N-acylsphingosine amidohydrolase (acid ceramidase) 1 (ASAH1) in Equus caballus

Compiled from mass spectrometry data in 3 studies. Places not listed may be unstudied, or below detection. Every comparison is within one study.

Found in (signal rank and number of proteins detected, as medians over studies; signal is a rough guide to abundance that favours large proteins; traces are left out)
* left ventricle	#1300 of 4500 (1 study)
* endometrium	#910 of 2000 (1 study)
* right atrium	#1400 of 4800 (1 study)
* right ventricle	#1400 of 4600 (1 study)
* left atrium	#1500 of 4500 (1 study)
* myofibroblasts	#1400 of 3200 (1 study)